## Proteins in the detergent-insoluble fraction of human motor cortex from non-neurological controls (1 to 300 of 1200)

Post-mortem primary motor cortex from donors without neurological disease was extracted sequentially with buffers of increasing solubilising strength. The material that remained insoluble after sarkosyl detergent was dissolved in urea, which enriches cytoskeletal polymers, membranes and any aggregated proteins. These control samples serve as a baseline for comparison with the insoluble inclusions of ALS, Parkinson's and Alzheimer's disease.

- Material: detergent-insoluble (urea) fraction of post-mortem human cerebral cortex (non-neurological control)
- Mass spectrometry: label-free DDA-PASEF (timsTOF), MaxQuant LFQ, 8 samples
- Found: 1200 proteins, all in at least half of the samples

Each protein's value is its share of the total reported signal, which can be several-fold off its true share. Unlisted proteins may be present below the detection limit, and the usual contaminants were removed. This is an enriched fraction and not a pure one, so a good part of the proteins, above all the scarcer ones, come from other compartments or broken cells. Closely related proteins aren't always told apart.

1. TUBB4B: 9%
2. TUBA1A: 7.1%
3. NEFM: 3.8%
4. CAMK2A: 3.7%
5. ACTB: 3.4%
6. NEFL: 2.9%
7. CKB: 2.6%
8. TUBB4A: 1.9%
9. MBP: 1.4%
10. DNM1: 1.3%
11. CAMK2G: 1.2%
12. STXBP1: 1.2%
13. SPTBN1: 1.1%
14. NSF: 1.1%
15. INA: 0.9%
16. CNP: 0.85%
17. TUBA1B: 0.82%
18. DYNC1H1: 0.82%
19. GLS: 0.82%
20. TUBB2B: 0.82%
21. TUBB3: 0.81%
22. TUFM: 0.74%
23. CAMK2B: 0.68%
24. EPB41L3: 0.67%
25. GFAP: 0.67%
26. ATP5F1B: 0.66%
27. NEFH: 0.66%
28. HSPA12A: 0.65%
29. TUBB2A: 0.62%
30. ATP5F1A: 0.61%
31. ANK2: 0.57%
32. SPTAN1: 0.55%
33. TUBB: 0.54%
34. PFKP: 0.54%
35. PLEC: 0.54%
36. BSN: 0.51%
37. SYN1: 0.51%
38. DPYSL2: 0.5%
39. HSPG2: 0.49%
40. HSP90AA1: 0.46%
41. VDAC1: 0.46%
42. VDAC2: 0.46%
43. MAP1B: 0.43%
44. TUBA4A: 0.41%
45. CRYAB: 0.41%
46. PC: 0.4%
47. YWHAZ: 0.37%
48. PRKCB: 0.34%
49. YWHAG: 0.34%
50. HNRNPA2B1: 0.33%
51. VIM: 0.32%
52. YWHAE: 0.32%
53. PGAM1: 0.3%
54. MYO5A: 0.3%
55. TINAGL1: 0.29%
56. GAPDH: 0.29%
57. TUBB8: 0.29%
58. PRKCG: 0.27%
59. MAP2: 0.27%
60. SUCLA2: 0.26%
61. CAMK2D: 0.26%
62. EEF1A1/EEF1A1P5: 0.26%
63. VDAC3: 0.26%
64. HSPA8: 0.26%
65. IDH2: 0.25%
66. PPIA: 0.24%
67. SYNGAP1: 0.24%
68. GNAO1: 0.24%
69. EPB41L1: 0.24%
70. DLG4: 0.23%
71. PYGB: 0.21%
72. LAMB2: 0.2%
73. MAPRE2: 0.2%
74. HSP90AB1: 0.2%
75. HBB: 0.2%
76. SYN2: 0.2%
77. CAMKV: 0.19%
78. ATP1A3: 0.18%
79. ANK3: 0.18%
80. CLTC: 0.18%
81. USP5: 0.18%
82. GNB2: 0.17%
83. ATP6V1A: 0.16%
84. SLC12A5: 0.16%
85. PCLO: 0.16%
86. RPH3A: 0.16%
87. RPS27A/UBA52/UBB/…: 0.16%
88. UQCRC2: 0.16%
89. LAMC1: 0.15%
90. CFL1: 0.15%
91. DNM3: 0.15%
92. LRPPRC: 0.15%
93. YWHAH: 0.15%
94. KIF21A: 0.15%
95. YWHAB: 0.15%
96. HNRNPH1: 0.15%
97. UQCRC1: 0.15%
98. GNB1: 0.15%
99. SLC25A6: 0.14%
100. FASN: 0.14%
101. UBA1: 0.14%
102. GSN: 0.14%
103. HNRNPA1/HNRNPA1L2: 0.14%
104. AGAP3: 0.13%
105. HNRNPU: 0.13%
106. UCHL1: 0.13%
107. OGDH: 0.13%
108. NAPB: 0.13%
109. MYH9: 0.13%
110. SNAP25: 0.13%
111. SUCLG1: 0.13%
112. HNRNPA3: 0.13%
113. PFKL: 0.13%
114. HBA1: 0.12%
115. CAP2: 0.12%
116. SPTBN2: 0.12%
117. GNAI2: 0.12%
118. COL6A3: 0.12%
119. ABR: 0.12%
120. MYH10: 0.12%
121. PSD3: 0.12%
122. THY1: 0.12%
123. NDUFS1: 0.12%
124. FLOT1: 0.12%
125. AARS1: 0.11%
126. SRCIN1: 0.11%
127. COL6A1: 0.11%
128. OGDHL: 0.11%
129. WDR1: 0.11%
130. TLN2: 0.11%
131. COL4A1: 0.11%
132. OTUB1: 0.11%
133. DCLK1: 0.11%
134. MT-CO2: 0.11%
135. GPI: 0.11%
136. CBR1: 0.11%
137. PLP1: 0.11%
138. PPP2R1A: 0.11%
139. OGT: 0.11%
140. COX6A1: 0.1%
141. PDXK: 0.1%
142. PCBP1: 0.098%
143. LONP1: 0.097%
144. SHANK3: 0.096%
145. AK5: 0.095%
146. PRKAR2B: 0.095%
147. PTGES3: 0.09%
148. GATD3: 0.09%
149. ATP6V0A1: 0.086%
150. COL4A2: 0.085%
151. ALDH6A1: 0.084%
152. NNT: 0.082%
153. COX6B1: 0.082%
154. MATR3: 0.081%
155. CADPS: 0.081%
156. NDUFA10: 0.08%
157. ATP2B1: 0.08%
158. FBXO2: 0.08%
159. SLC25A12: 0.079%
160. ENO1: 0.078%
161. FGB: 0.078%
162. HAPLN2: 0.077%
163. ARL8B: 0.077%
164. NID1: 0.077%
165. EEF1A2: 0.077%
166. COX5B: 0.076%
167. DMXL2: 0.076%
168. CRMP1: 0.075%
169. ALDOC: 0.075%
170. DLAT: 0.075%
171. PPFIA3: 0.074%
172. NDUFV1: 0.074%
173. DLGAP1: 0.074%
174. RUFY3: 0.073%
175. GRIPAP1: 0.073%
176. PRKCA: 0.072%
177. SPTBN4: 0.072%
178. FGG: 0.071%
179. FSCN1: 0.071%
180. EIF4A2: 0.07%
181. IQSEC1: 0.07%
182. IMMT: 0.07%
183. CNTN1: 0.069%
184. MGST3: 0.068%
185. IQSEC2: 0.067%
186. ATP6V1B2: 0.066%
187. CTNNB1: 0.066%
188. COX4I1: 0.065%
189. HNRNPM: 0.064%
190. TSFM: 0.064%
191. WDR7: 0.063%
192. FTL: 0.063%
193. GIT1: 0.063%
194. SEPTIN5: 0.063%
195. PHYHIP: 0.063%
196. IARS2: 0.063%
197. TPI1: 0.062%
198. PPP1CB: 0.062%
199. LAMA5: 0.062%
200. PRKCE: 0.062%
201. CIT: 0.061%
202. SLC25A3: 0.061%
203. SEPTIN7: 0.06%
204. IDH3G: 0.06%
205. HSPA9: 0.06%
206. MAP2K1: 0.059%
207. CTNND2: 0.059%
208. TUBA8: 0.059%
209. PIP5K1C: 0.057%
210. EHD3: 0.057%
211. HSPB1: 0.057%
212. EEF2: 0.057%
213. FLOT2: 0.057%
214. HNRNPH3: 0.057%
215. PIN1: 0.056%
216. PRELP: 0.056%
217. SLC1A2: 0.055%
218. LAMA2: 0.055%
219. CASKIN1: 0.055%
220. PIP4K2B: 0.054%
221. HNRNPD: 0.054%
222. ATP5F1C: 0.054%
223. CHDH: 0.054%
224. HSPD1: 0.054%
225. AAK1: 0.054%
226. FTH1: 0.053%
227. ACO2: 0.053%
228. AP2A1: 0.053%
229. PCBP2: 0.053%
230. HNRNPK: 0.052%
231. SYNE1: 0.052%
232. DLG2: 0.052%
233. DNM1L: 0.052%
234. GNAZ: 0.051%
235. ATL1: 0.051%
236. PPP2CB: 0.051%
237. PHF24: 0.05%
238. AK4: 0.05%
239. DNM2: 0.049%
240. PTK2B: 0.049%
241. DPYSL4: 0.049%
242. MFN2: 0.048%
243. NCKIPSD: 0.048%
244. ATIC: 0.048%
245. SYNPO: 0.048%
246. HNRNPH2: 0.047%
247. NID2: 0.047%
248. AGRN: 0.046%
249. DCTN1: 0.046%
250. CRYM: 0.046%
251. ACTR1A: 0.046%
252. ALDOA: 0.046%
253. CDK5: 0.046%
254. DDX1: 0.045%
255. RAP1GAP: 0.045%
256. MTHFD1: 0.044%
257. OXCT1: 0.044%
258. TXNRD2: 0.044%
259. RTN4: 0.044%
260. ACTN1: 0.044%
261. XRCC6: 0.043%
262. HADHA: 0.043%
263. LLGL1: 0.042%
264. AKAP12: 0.042%
265. VCAN: 0.042%
266. CAP1: 0.042%
267. YWHAQ: 0.041%
268. SEC23A: 0.041%
269. GNAQ: 0.041%
270. WDR37: 0.041%
271. DDX3X: 0.04%
272. GLUD1/GLUD2: 0.04%
273. DLD: 0.04%
274. DYNLL1: 0.04%
275. GRIA2: 0.04%
276. BGN: 0.04%
277. ARHGEF2: 0.04%
278. MCCC1: 0.039%
279. ARHGEF7: 0.039%
280. MAP1A: 0.039%
281. ANKFY1: 0.038%
282. GNAS: 0.038%
283. ATP2A2: 0.038%
284. CTNNA2: 0.038%
285. COX5A: 0.037%
286. PFKM: 0.037%
287. GUK1: 0.037%
288. DARS1: 0.037%
289. AK1: 0.037%
290. NDUFS2: 0.037%
291. THNSL1: 0.037%
292. SYN3: 0.037%
293. ATP6V0C: 0.037%
294. MTCH2: 0.037%
295. CCT2: 0.036%
296. UNC13A: 0.036%
297. CMPK1: 0.036%
298. UBXN6: 0.036%
299. NGEF: 0.036%
300. HSPA4L: 0.035%

Tubulins, neurofilament subunits (NEFM, NEFL, NEFH, alpha-internexin) and actin lead the list, as expected for a cytoskeleton-rich insoluble fraction of brain. Neuron-specific synaptic proteins such as CaMKII subunits, dynamin-1, STXBP1 and synapsin-1 rank high, alongside myelin proteins (MBP, CNP) and the astrocyte marker GFAP. Mitochondrial membrane proteins such as ATP synthase subunits and VDACs also partition into this fraction.